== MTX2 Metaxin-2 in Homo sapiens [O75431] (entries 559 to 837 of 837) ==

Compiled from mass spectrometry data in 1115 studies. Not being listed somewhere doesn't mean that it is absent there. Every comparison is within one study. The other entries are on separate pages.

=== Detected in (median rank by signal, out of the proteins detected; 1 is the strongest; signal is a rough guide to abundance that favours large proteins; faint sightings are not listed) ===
• MOLT-16 cells: rank 2200 of 3400 (1 study)
• SNU-C5 cells: rank 3400 of 8000 (1 study)
• colon: rank 2500 of 4400 (3 studies, 2400 to 2800)
• A549-hACE2 cells: rank 3100 of 6700 (1 study)
• OE19 cells: rank 2200 of 3200 (1 study)
• luminal progenitor cells: rank 2900 of 5800 (1 study)
• intracellular in epithelial cells (Pseudomonas aeruginosa with Homo sapiens): rank 2500 of 4200 (1 study)
• iPSC-derived neural cells: rank 3500 of 8300 (1 study)
• fibroblasts (Homo sapiens with Murine respirovirus): rank 3300 of 7300 (1 study)
• motor cortex: rank 2100 of 3000 (1 study)
• hESC-derived organoids: rank 3300 of 7200 (1 study)
• SUP-T1 cells: rank 2100 of 3100 (1 study)
• epidermis of skin equivalent: rank 2300 of 3700 (1 study)
• KMS-34 cells: rank 2600 of 4700 (1 study)
• urothelial tumor cells: rank 2400 of 3700 (1 study)
• myoblasts: rank 2200 of 3400 (1 study)
• TIG-3 cells: rank 3200 of 6700 (1 study)
• synovial membrane: rank 3200 of 7000 (1 study)
• meibomian gland carcinoma cells: rank 2400 of 3800 (1 study)
• AC16 cells (Homo sapiens with Severe acute respiratory syndrome coronavirus 2): rank 2600 of 4400 (1 study)
• articular chondrocytes: rank 3300 of 7200 (1 study)
• bone marrow plasma cells: rank 2800 of 4900 (2 studies, 2100 to 3400)
• ALL-SIL cells: rank 2300 of 3300 (1 study)
• skin-derived mast cells: rank 2500 of 4100 (1 study)
• A431/CCKBR cells: rank 2300 of 3500 (1 study)
• pancreatic tumor: rank 3600 of 8200 (2 studies, 2900 to 4300)
• vertebra bone marrow: rank 2900 of 5400 (1 study)
• placental villi (Homo sapiens with Zika virus): rank 2200 of 3200 (1 study)
• NIH:OVCAR-3 cells: rank 2800 of 4900 (1 study)
• AML blasts: rank 3000 of 5800 (2 studies, 1700 to 4400)
• MRC-5 cells: rank 2700 of 4700 (2 studies, 1900 to 3600)
• KYSE-270 cells: rank 3600 of 8300 (1 study)
• NCI-H292 cells: rank 3100 of 6000 (1 study)
• ARPE-19 cells: rank 3200 of 6600 (2 studies, 2600 to 3900)
• GSC456 glioblastoma stem cells: rank 3400 of 7000 (1 study)
• induced regulatory T cells: rank 2400 of 3500 (1 study)
• PEER cells: rank 2300 of 3400 (1 study)
• SNU-423 cells: rank 3300 of 6600 (1 study)
• SK-BR-3 cells: rank 3000 of 5600 (3 studies, 1700 to 3100)
• entorhinal cortex: rank 2800 of 4800 (1 study)
• COR-L24 cells: rank 3800 of 8500 (1 study)
• MDA-MB-415 cells: rank 2600 of 4000 (1 study)
• glioblastoma cells: rank 3300 of 6400 (5 studies, 1600 to 3600)
• LOUCY cells: rank 2500 of 3600 (1 study)
• femoral artery: rank 2500 of 3600 (1 study)
• pancreatic neuroendocrine neoplasm: rank 3500 of 7000 (1 study)
• osteosarcoma cells: rank 3500 of 7100 (1 study)
• A549 cells (Homo sapiens with Simian adenovirus Y25 with Severe acute respiratory syndrome coronavirus 2): rank 3300 of 6400 (1 study)
• BT-549 cells: rank 3600 of 7200 (2 studies, 3300 to 3800)
• iPSC-derived retinal pigment epithelium: rank 3600 of 7600 (1 study)
• 1BR3-hTERT cells: rank 3600 of 7400 (1 study)
• fibroblasts (Homo sapiens with Human betaherpesvirus 5): rank 3500 of 6900 (1 study)
• endothelial cells: rank 2800 of 4300 (1 study)
• skull: rank 3000 of 5100 (1 study)
• endometrium: rank 2700 of 4000 (1 study)
• skin: rank 2900 of 4500 (2 studies, 2100 to 3700)
• osteoblasts: rank 3700 of 7100 (1 study)
• embryoid bodies: rank 3700 of 7200 (1 study)
• colorectal adenoma: rank 3200 of 5200 (2 studies, 2700 to 3600)
• tonsil: rank 3100 of 5000 (1 study)
• SEM cells: rank 4000 of 8100 (1 study)
• OECM-1 cells: rank 3600 of 6700 (1 study)
• skull bone marrow: rank 2900 of 4300 (1 study)
• K029A cells: rank 3600 of 6600 (1 study)
• giant cell tumor of bone cells: rank 3700 of 7000 (1 study)
• ES-2 cells: rank 3100 of 4800 (1 study)
• ovarian clear cell carcinoma cells: rank 3500 of 6100 (1 study)
• melanoma: rank 3900 of 7300 (1 study)
• CD4+ CAR-T cells: rank 3300 of 5100 (1 study)
• ovarian carcinoma: rank 3000 of 4400 (1 study)
• dermal lymphatic endothelial cells: rank 3100 of 4600 (1 study)
• CD8+ CAR-T cells: rank 3600 of 6400 (1 study)
• mesangial cells: rank 3800 of 6800 (1 study)
• bone marrow mesenchymal stem cells: rank 3800 of 7100 (1 study)
• MCF7 and T47D cells: rank 4000 of 7400 (1 study)
• esophagus: rank 3600 of 5900 (2 studies, 3100 to 4100)
• MDA-MB-231-LM2 cells: rank 3500 of 5600 (1 study)
• vertebra: rank 3500 of 5700 (1 study)
• MRC-5 cells (Homo sapiens with Simian adenovirus Y25 with Severe acute respiratory syndrome coronavirus 2): rank 3600 of 5900 (1 study)
• MD55A3 cells: rank 4100 of 7700 (1 study)
• HFFF-TERT fibroblasts (Homo sapiens with Human betaherpesvirus 5): rank 4000 of 7000 (2 studies, 3900 to 4000)
• pelvis bone marrow: rank 3600 of 5500 (1 study)
• TEX cells: rank 4000 of 6800 (1 study)
• A375R cells: rank 3700 of 5600 (1 study)
• neutrophils: rank 3500 of 5000 (1 study)
• KBM-7 cells: rank 4300 of 7500 (1 study)
• HFFF-TERT fibroblasts (Homo sapiens with human cytomegalovirus): rank 3800 of 5800 (1 study)
• OCI-Ly1 cells: rank 4700 of 7900 (1 study)
• EA.hy926 cells: rank 4600 of 7900 (2 studies, 4400 to 4900)
• urothelial cells: rank 4600 of 7500 (1 study)
• urothelial cells (Homo sapiens with BK polyomavirus): rank 4600 of 7500 (1 study)
• placenta barrier model: rank 4500 of 7000 (1 study)
• breast: rank 4600 of 7300 (1 study)
• cultured breast cell line: rank 4500 of 6900 (1 study)
• NCI-H1568 cells: rank 4600 of 7200 (1 study)
• renal proximal tubular epithelial cells: rank 4800 of 7500 (1 study)
• renal proximal tubular epithelial cells (Homo sapiens with BK polyomavirus): rank 4900 of 7500 (1 study)
• KCNR cells: rank 5500 of 8700 (1 study)
• MAST109 cells: rank 6100 of 8700 (1 study)

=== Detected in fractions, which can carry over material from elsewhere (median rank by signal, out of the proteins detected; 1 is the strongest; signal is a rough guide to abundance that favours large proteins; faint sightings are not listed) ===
• HCT116 cells, mitochondria: rank 77 of 2700 (1 study)
• SK-N-AS cells, plasma membrane: rank 180 of 4400 (1 study)
• Kelly cells, plasma membrane: rank 210 of 3400 (1 study)
• SK-N-BE(2)-C cells, plasma membrane: rank 290 of 4900 (1 study)
• P493-6 cells, membranes: rank 240 of 2700 (1 study)
• HEK293T cells, mitochondria: rank 240 of 2800 (3 studies, 120 to 300)
• IMR-5 cells, plasma membrane: rank 300 of 4500 (1 study)
• pancreatic cancer cell lines, nucleus: rank 290 of 2800 (1 study)
• SH-SY5Y cells, mitochondria: rank 300 of 3000 (1 study)
• HAP1 cells, mitochondria: rank 300 of 2700 (1 study)
• Huh7 cells, polysomes: rank 190 of 1100 (1 study)
• K562 cells, mitochondria: rank 330 of 3100 (1 study)
• U2OS cells, mitochondrial membranes: rank 420 of 3600 (1 study)
• HEK293 cells, mitochondria: rank 400 of 3100 (6 studies, 150 to 1300)
• NB-EBC1 cells, plasma membrane: rank 520 of 5000 (1 study)
• neuroblastoma xenograft, plasma membrane: rank 480 of 4300 (1 study)
• foreskin fibroblasts, nucleus: rank 510 of 4500 (1 study)
• induced pluripotent stem cells, mitochondria-enriched membranes: rank 450 of 3300 (1 study)
• skeletal muscle, mitochondria-enriched fraction: rank 270 of 1100 (1 study)
• SH-SY5Y cells, plasma membrane: rank 550 of 4600 (1 study)
• U2OS cells, mitochondria-enriched membranes: rank 520 of 3900 (1 study)
• HEK293 cells, polysome fractions 9-10: rank 460 of 2900 (1 study)
• NLF cells, plasma membrane: rank 600 of 4300 (1 study)
• SHEP21N cells, membranes: rank 520 of 3200 (1 study)
• K562 cells, mitochondria insoluble fraction: rank 480 of 2700 (1 study)
• IMR-90 cells, insoluble fraction: rank 880 of 7300 (1 study)
• HepG2 cells, mitochondria: rank 420 of 1700 (1 study)
• NCI-H358 tumoroids, extracellular matrix extract: rank 520 of 2500 (1 study)
• NCCIT cells, membranes: rank 610 of 3400 (1 study)
• kidney tubulointerstitium, cellular fraction: rank 470 of 2000 (1 study)
• HCT116 cells, nucleus: rank 720 of 4700 (1 study)
• MCF7 cells, membrane and organelle fraction: rank 470 of 1800 (1 study)
• MOLM-13 cells, mitochondria: rank 500 of 2100 (1 study)
• NBL-S cells, plasma membrane: rank 780 of 4800 (1 study)
• retinal pigment epithelium, mitochondria-enriched fraction: rank 750 of 4100 (1 study)
• MDA-MB-231 cells, nucleus: rank 820 of 4600 (1 study)
• glomerulus, cellular fraction: rank 590 of 2300 (1 study)
• angular gyrus, Sarkosyl-soluble fraction: rank 810 of 4000 (1 study)
• U2OS cells, chromatin: rank 830 of 3600 (2 studies, 410 to 1200)
• iPSC-derived cardiac fibroblast matrix, decellularized extracellular matrix: rank 1000 of 5700 (1 study)
• umbilical vein endothelial cells, mitochondria: rank 750 of 2900 (1 study)
• retina, RIPA buffer extract: rank 960 of 4600 (1 study)
• 16HBE14o- cells, microvesicles: rank 880 of 3800 (1 study)
• HEK293 cells, Sarkosyl-soluble fraction: rank 910 of 3300 (1 study)
• NGP cells, plasma membrane: rank 1200 of 5500 (1 study)
• HEK293F cells, nucleus: rank 1200 of 5100 (1 study)
• glioblastoma cells, mitochondria-associated membranes: rank 1400 of 7500 (1 study)
• AMO-1 cells, cell surface: rank 980 of 3400 (1 study)
• cerebral cortex, microvessels: rank 1400 of 6100 (1 study)
• LAPC-4 cells, extracellular vesicles: rank 1400 of 5600 (1 study)
• spinal cord, synaptoneurosomes: rank 1400 of 5500 (1 study)
• IMR-90 cells, soluble fraction: rank 1600 of 7100 (1 study)
• brain white matter, myelin: rank 1300 of 4600 (1 study)
• engineered vascular tissue, soluble extract: rank 1800 of 8100 (1 study)
• metastatic melanoma tissue, extracellular vesicles: rank 1700 of 6000 (1 study)
• angular gyrus, sarkosyl-insoluble fraction: rank 2200 of 7500 (1 study)

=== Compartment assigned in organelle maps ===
• mitochondrion: U2OS cells, NCI-H1568 cells, NCI-H1975 cells, NCI-H2009 cells, NCI-H727 cells, Flp-In 293 cells, MRC-5 cells, fibroblasts, liver, HEK293 cells, SGBS adipocytes, iPSC-CMs, A549 cells

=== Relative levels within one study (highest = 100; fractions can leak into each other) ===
• fractions of HEK293 cells: plasma membrane 100, crude membranes 41, whole 25, cytosol 1
• hepatocytes 100, hepatic stellate cells 48, Kupffer cells 44, liver sinusoidal endothelial cells 34
• HL-60 cells 100, HEL92.1.7 cells 60, SKM-1 cells 57, NB4 cells 54, down to OCI-AML5 cells 24
• SU.86.86 cells 100, TT cells 89, COR-L24 cells 47, KYSE-270 cells 44
• HuH-6 cells 100, HepG2 cells 96, SNU-182 cells 88, HuH-1 cells 81, down to HLF cells 33
• Huh-6 cells 100, HepG2 cells 96, SNU-182 cells 88, HuH-1 cells 81, down to HLF cells 32
• SH-SY5Y cells 100, NLF cells 38, NBL-S cells 34
• KURAMOCHI cells 100, CaOV3 cells 80, IGROV1 cells 68, OVSAHO cells 58, down to JHOC-5 cells 41
• fractions of MDA-MB-231 cells: motile vesicles 100, blebbisomes 79, large extracellular vesicles 35, small extracellular vesicles 1

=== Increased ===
• chronic granulomatous disease vs healthy, in purified blood neutrophil granulocytes from humans: 1.7-fold (n=5)
• adipogenic differentiation (14 days) vs undifferentiated, in human bone marrow-derived mesenchymal stromal cells expanded in culture: 2-fold (n=5)
• cortical organoids (IDMA medium) vs undifferentiated iPSCs, in 10-week cortical organoids differentiated from human induced pluripotent stem cells vs human induced pluripotent stem cells (UCLiOO017-A-1 line): 2.4-fold (n=3)
• cortical organoids (BrainPhys medium) vs undifferentiated iPSCs, in 10-week cortical organoids differentiated from human induced pluripotent stem cells vs human induced pluripotent stem cells (UCLiOO017-A-1 line): 2.7-fold (n=3)
• FBL knockdown vs scrambled control, 96 h, in cultured human cells: 1.3-fold (n=3)
• cysteine vs untreated, in human cultured cells: 1.7-fold (n=3)
• conversion into adipocyte-like cells vs non-converted fibroblasts, in normal human dermal fibroblasts cultured in vitro: 1.8-fold (n=6)
• rosiglitazone vs solvent control, in adipocytes differentiated in culture from stromal vascular fraction cells of human subcutaneous adipose tissue: 2.4-fold (n=7)
• YRDC knockdown vs control knockdown, both in high threonine medium, in human GSC456 glioblastoma stem cells: 1.4-fold (n=4)
• PFN1 overexpression vs empty vector, in human NCI-H1299 lung adenocarcinoma cells: 1.8-fold (n=3)
• gefitinib-resistant HCC827/GR vs parental HCC827, in human HCC827 lung adenocarcinoma cells: 1.6-fold (n=3)
• MG132 vs DMSO in cysteine-free medium, in human HEK293T cells: 2.7-fold (n=4)
• MLN4924 vs DMSO in cysteine-free medium, in human HEK293T cells: 1.8-fold (n=4)
• narciclasine (24 h) vs DMSO, in human HMC3 microglial cells: 1.6-fold (n=3)
• Torin2 (24 h) vs DMSO, in human HMC3 microglial cells: 1.7-fold (n=3)
• RSL3 vs vehicle (DMSO), in human HT-1080 fibrosarcoma cells: 1.3-fold (n=3)
• Ngn2-induced neurons (18 days) vs hiPSCs, in human hiPSC-derived Ngn2-induced neurons vs human hiPSCs: 3-fold (n=2)
• day 10 vs day 0 of neuronal differentiation, in H9 human embryonic stem cells differentiating into induced neurons by NGN2 induction: 1.4-fold (n=2)
• day 40 neurons vs undifferentiated iPSCs, in human iPSC-derived NGN2-induced glial-free excitatory neurons (igNeurons) differentiated from iPSCs: 2.2-fold (n=3)
• day 7 of neuronal induction vs undifferentiated iPSCs, in human iPSC-derived cells carrying doxycycline-inducible NGN2, cultured feeder-free: 1.5-fold (n=3)
• day 14 of neuronal induction vs undifferentiated iPSCs, in human iPSC-derived cells carrying doxycycline-inducible NGN2, cultured feeder-free: 1.7-fold (n=3)
• iPSC 201B7 vs parental dermal fibroblasts, in human induced pluripotent stem cells 201B7 vs human dermal fibroblasts HDF1388 in culture: 1.5-fold (n=3)
• day 60 vs day 5 of maturation, wild type, in human iPSC-derived cardiomyocytes: 2.8-fold (n=3)
• day 60 vs day 5 of maturation, cTnC D65A mutant, in human iPSC-derived cardiomyocytes: 2.9-fold (n=3)
• day 7 of neuronal differentiation vs undifferentiated iPSCs, in human KOLF2.1J iPSCs differentiated into neurons in culture: 2.2-fold (n=5)
• day 10 of neuronal differentiation vs undifferentiated iPSCs, in human KOLF2.1J iPSCs differentiated into neurons in culture: 1.9-fold (n=5)
• day 14 of neuronal differentiation vs undifferentiated iPSCs, in human KOLF2.1J iPSCs differentiated into neurons in culture: 2.2-fold (n=5)
• day 21 of neuronal differentiation vs undifferentiated iPSCs, in human KOLF2.1J iPSCs differentiated into neurons in culture: 1.8-fold (n=5)
• day 28 of neuronal differentiation vs undifferentiated iPSCs, in human KOLF2.1J iPSCs differentiated into neurons in culture: 2.2-fold (n=5)
• day 5 vs day 0 of doxycycline-induced NGN3 differentiation, in human NGN3-inducible iPSC-derived neurons (NGN3m line) differentiated in culture: 1.6-fold (n=3)
• day 17 of differentiation vs day 0 iPSCs, in human Ff-I01 iPSCs differentiated into hepatocyte-like cells in 2D culture: 1.6-fold (n=2)
• imatinib-resistant ImR vs parental K562, both drug-free, in human K562 chronic myeloid leukemia cells and their imatinib-resistant derivative ImR: 1.7-fold (n=4)
• hypoxia (1% O2, 48 h) then 5-day normoxic recovery vs normoxia at day 25, in iPSC-derived kidney organoids at day 25 of differentiation: 1.8-fold (n=4)
• differentiation day 2 (48 h) vs proliferating myoblasts (day -1), in immortalized human KM155C25 skeletal muscle satellite cells: 1.3-fold (n=3)
• differentiation day 3 (72 h) vs proliferating myoblasts (day -1), in immortalized human KM155C25 skeletal muscle satellite cells: 1.5-fold (n=3)
• differentiation day 4 (96 h) vs proliferating myoblasts (day -1), in immortalized human KM155C25 skeletal muscle satellite cells: 1.6-fold (n=3)
• hepatocellular carcinoma vs intrahepatic cholangiocarcinoma on normal liver, in fresh-frozen tumour tissue from patients with liver or bile duct cancers: 1.7-fold (n=6)
• compound T (48 h) vs DMSO, in human LNCaP cells: 1.5-fold (n=3)
• day 15 of differentiation vs day 0, wild type, in human LUHMES cells differentiated towards neurons in culture: 1.6-fold (n=3)
• doxycycline-induced CDS2 knockout vs DMSO vehicle, in human OMM2.5 uveal melanoma cells expressing Cas9 with a doxycycline-inducible CDS2 sgRNA: 1.3-fold (n=3)
• RMC-7977 (168 h) vs DMSO, in human PANC-1 pancreatic cancer cells: 2-fold (n=3)
• day 59 duct-like organoids vs day 13 pancreatic progenitors, in pancreatic cells differentiated in vitro from human embryonic stem cell line HUES8: 1.4-fold (n=3)
• compound T (48 h) vs DMSO, in human PC3 cells: 1.5-fold (n=3)
• day 18 vs day 0 of neuronal induction, 3D culture, in human ReNcell neural stem cells differentiated into neurons: 1.5-fold (n=2)
• retinoic acid (7 days) vs vehicle, in human SH-SY5Y neuroblastoma cells: 1.9-fold (n=3)
• retinoic acid in 10% FBS for 6 days vs undifferentiated, in human SH-SY5Y neuroblastoma cells: 1.5-fold (n=3)
• differentiation for 10 days vs undifferentiated, wild type, in human SH-SY5Y neuroblastoma cells: 2.3-fold (n=3)
• FB23-2 (8 µM, 24 h) vs DMSO, in patient-derived SU-DIPGXIII diffuse midline glioma cells: 1.8-fold (n=3)
• MVA infection (12 h) vs mock-infected (12 h), in PMA-differentiated human THP-1 macrophages: 1.5-fold (n=2)
• MVA infection with cytosine arabinoside (12 h) vs mock-infected (12 h), in PMA-differentiated human THP-1 macrophages: 1.5-fold (n=2)
• PMA-differentiated M0 macrophages vs undifferentiated THP-1 monocytes, in PMA-differentiated human THP-1 macrophages vs human THP-1 cells: 2.6-fold (n=3)
• temozolomide for 6 days vs untreated, in human U251 glioblastoma cells under continuous temozolomide treatment: 2.6-fold (n=5)
• temozolomide for 10 days vs untreated, in human U251 glioblastoma cells under continuous temozolomide treatment: 1.7-fold (n=5)
• DON vs untreated, in human U937 promonocytic cells: 1.3-fold (n=3)
• DON plus prostratin vs untreated, in human U937 promonocytic cells: 1.3-fold (n=3)
• TA shRNA knockdown vs no knockdown, both with doxycycline for 9 days, in human WaGa Merkel cell carcinoma cells: 1.5-fold (n=3)

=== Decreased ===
• 22Rv1 prostate cancer cells vs benign RWPE-1 cells, both in MEM, in human 22Rv1 prostate cancer cells vs human RWPE-1 benign prostate epithelial cells: 1.7-fold (n=3)
• dBET6-resistant vs parental, in human A1847 ovarian cancer cells: 1.8-fold (n=4)
• TYW2 knockout vs wild type, in human A375 melanoma cells: 1.9-fold (n=6)
• TGS1 knockdown vs control shRNA, in human acute myeloid leukaemia cells: 1.7-fold (n=3)
• ulcerative colitis affected area vs control, in ascending colon biopsies from pediatric patients: 1.9-fold (n=30)
• colon tumour vs non-tumour mucosa, in extracellular vesicles isolated from the interstitium of human colon tissue: 1.8-fold (n=10)
• Plasmax vs DMEM culture medium, in human CRL-1620 brain cancer cells: 1.6-fold (n=3)
• neoplastic parenchyma vs histologically healthy acinar parenchyma, in microdissected parenchymal regions of pancreas from pancreatic ductal adenocarcinoma patients: 1.9-fold (n=9)
• CSC-enriched spheroids in serum-free 3D culture vs adherent parental cells in serum-containing medium, in human HCT116 colorectal cancer cells: 1.6-fold (n=3)
• 25 µM mitragynine (24 h) vs DMSO vehicle, in human HT-29 colorectal adenocarcinoma cells: 1.8-fold (n=5)
• chronic BRAF-inhibitor resistant vs parental, both DMSO-treated, in human K029A melanoma cells: 1.7-fold (n=3)
• hydroxychloroquine vs water control, in human MIA PaCa-2 pancreatic cancer cells: 2.1-fold (n=3)
• periprosthetic joint infection vs non-infectious arthroplasty failure, in sonicate fluid from arthroplasty components removed at revision surgery from people: 1.7-fold (n=24)

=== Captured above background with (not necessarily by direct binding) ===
• anti-PD-L1 proximity biotinylation pull-down vs IgG1 isotype control, in streptavidin pull-downs of surface proximity-biotinylated proteins from human BLM melanoma cells: 3-fold (n=3)
• x-alk-IAA probe with UV vs DMSO vehicle, in neutravidin pull-downs of clicked probe-labeled proteins from human epithelial cancer cells: quantified only in x-alk-IAA UV (n=4)
• x-alk-IAA probe with UV vs without UV, in neutravidin pull-downs of clicked probe-labeled proteins from human epithelial cancer cells: quantified only in x-alk-IAA UV (n=4)
• wild-type Sec61b pull-down vs control pull-down, in Sec61b pull-downs from human HEK293 cells: quantified only in Sec61b WT (n=2)
• wild-type Sec61b pull-down with ER stress-inducing drug vs control pull-down, in Sec61b pull-downs from human HEK293 cells: quantified only in Sec61b WT + drug (n=2)
• FLAG-SFXN4 pull-down vs control pull-down, in anti-FLAG pull-downs from human HEK293 cells: 3.3-fold (n=3)
• COX4-FLAG pull-down vs untagged control, in anti-FLAG pull-downs from human HEK293 cells: 2.9-fold (n=3)
• APEX2-ULK1 vs APEX2 alone, both with non-targeting siRNA, in APEX2 proximity-labelling streptavidin pull-downs from human HEK293 Flp-In T-REx cells: 6.9-fold (n=3)
• APEX2-ULK1 vs APEX2 alone, both with FIP200 siRNA, in APEX2 proximity-labelling streptavidin pull-downs from human HEK293 Flp-In T-REx cells: 2.5-fold (n=3)
• FLAG-TOM20 pull-down vs control pull-down, in anti-FLAG pull-downs of mitochondria from human HEK293 Flp-In T-REx cells: 12-fold (n=4)
• anti-SSBP1 antibody vs control IgG, in antibody-guided proximity-labeling pull-downs from human HEK293T cells: 6.4-fold (n=3)
• anti-TOMM20 antibody vs control IgG, in antibody-guided proximity-labeling pull-downs from human HEK293T cells: 6.6-fold (n=3)
• organic solvent extraction of cross-linked nucleic acid-protein complexes vs total cell lysate, in human 293T cells: 4.9-fold (n=3)
• ARL6IP1-FAM134B heterodimer (V1-ARL6IP1/V2-FAM134B) pull-down vs Venus control, in GFP-Trap pull-downs from human HEK293T cells transiently expressing split-Venus constructs: quantified only in Heterodimer (n=3)
• Flag-p62 pull-down vs empty vector pull-down, in anti-Flag pull-downs from human HEK293T cells: quantified only in Flag-p62 (n=3)
• TOMM22-FLAG pull-down vs empty vector control, in anti-FLAG pull-downs from mitochondria of human HEK293T cells: 8.9-fold (n=3)
• TOMM22-FLAG pull-down vs empty vector pull-down, in anti-FLAG pull-downs from mitochondria of human HEK293T cells: 13-fold (n=4)
• TOMM22-FLAG pull-down vs empty vector pull-down, both after tBu-PhoX crosslinking, in anti-FLAG pull-downs from mitochondria of human HEK293T cells: 20-fold (n=5)
• AFG3L2-His pull-down vs cells without His-tagged bait, in anti-His pull-downs from human HEK293T Flp-In T-REx cells after DSP cross-linking and digitonin lysis: 25-fold (n=4)
• AFG3L2 E408Q-His pull-down vs cells without His-tagged bait, in anti-His pull-downs from human HEK293T Flp-In T-REx cells after DSP cross-linking and digitonin lysis: 32-fold (n=4)
• wild-type envelope pull-down vs control pull-down, in anti-FLAG pull-downs from human Huh7 cells expressing FLAG-tagged dengue virus envelope protein: 9.3-fold (n=3)
• E273T envelope pull-down vs control pull-down, in anti-FLAG pull-downs from human Huh7 cells expressing FLAG-tagged dengue virus envelope protein: 12-fold (n=3)
• Flag-UBL3 pull-down vs Flag empty vector, in anti-FLAG pull-downs from human MDA-MB-231 cells: 9.7-fold (n=3)
• Flag-UBL3 pull-down vs Flag-UBL3 C113/114A mutant pull-down, in anti-FLAG pull-downs from human MDA-MB-231 cells: 6.2-fold (n=3)
• NDP52 IP vs control IP, both irradiated, in human Group 3 medulloblastoma cells: 5.4-fold (n=3)
• Ac4GalNAz-labelled pull-down vs vehicle (DMSO) pull-down, in streptavidin pull-downs of newly synthesized extracellular matrix proteins from human NCI-H358 lung carcinoma cells grown in decellularized rat lung scaffolds: quantified only in scaffold Ac4GalNAz (n=3)
• anti-BOLL pull-down vs IgG control pull-down, in immunoprecipitates from oocyte-like cells differentiated from human H9 embryonic stem cells with BMP4 and BOLL overexpression: quantified only in anti-BOLL (n=2)
• JUN IP in DMSO-treated cells vs JUN IP in JUN-knockout cells, in anti-JUN immunoprecipitates from nuclear extracts of human SAOS-2 cells: quantified only in DMSO IP (n=4)
• APEX2-ULK1 wild type vs APEX2 alone, both tethered to mitochondria, in APEX2 proximity-labelling streptavidin pull-downs from human U2OS Flp-In T-REx cells expressing mitochondria-anchored FRB-FIS1: 3.8-fold (n=3)
• APEX2-ULK1-K46I vs APEX2 alone, both tethered to mitochondria, in APEX2 proximity-labelling streptavidin pull-downs from human U2OS Flp-In T-REx cells expressing mitochondria-anchored FRB-FIS1: 5.5-fold (n=3)

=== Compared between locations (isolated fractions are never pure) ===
• density fraction 4 (endo-lysosomal-enriched EVs) vs fraction 1 (plasma membrane-enriched EVs), in extracellular vesicles isolated by density gradient from postmortem brain tissue of individuals with Alzheimer's disease: 3-fold higher (n=8)
• density fraction 7 (mitochondria-enriched EVs) vs fraction 4 (endo-lysosomal-enriched EVs), in extracellular vesicles isolated by density gradient from postmortem brain tissue of individuals with Alzheimer's disease: 5.6-fold higher (n=8)
• density fraction 8 vs fraction 1, in extracellular vesicles isolated by density gradient from postmortem brain tissue of individuals with Alzheimer's disease: 11-fold higher (n=5)
• membrane/organelle fraction vs cytosol, resting cells, in Homo sapiens CD4+ T cells: 5.6-fold higher (n=3)
• nucleus vs cytoplasm in mock-infected cells, in Homo sapiens cultured cells: 7.6-fold higher (n=4)
• nuclear vs cytoplasmic fraction, mock-infected, in Homo sapiens foreskin fibroblasts: 47-fold higher (n=3)
• nuclear fraction vs cytoplasmic fraction, in Homo sapiens HEK293F cells: 23-fold higher (n=4)
• microsomes vs cell lysate, in human HEK293T cells expressing cleavable epitope-tagged SEC61b: 1.3-fold lower (n=3)
• hepatic stellate cells vs hepatocytes, in Homo sapiens: 2-fold lower (n=3)
• HepG2 cells vs PH5CH hepatocytes, in Homo sapiens: 2.8-fold higher (n=3)
• KURAMOCHI vs NIHOVCAR3 cells, in Homo sapiens: 1.6-fold higher (n=6)
• liver sinusoidal endothelial cells vs hepatocytes, in Homo sapiens: 2.9-fold lower (n=3)
• MoVes vs small EVs, in extracellular vesicles from human MDA-MB-231 breast cancer cells: 110-fold higher (n=3)
• hSYN1::dTomato+ neurons vs SOX2::EGFP+ progenitors at day 40, in Homo sapiens: 1.8-fold higher (n=3)
• hSYN1::dTomato+ neurons vs SOX2::EGFP+ progenitors at day 60, in Homo sapiens: 1.4-fold higher (n=3)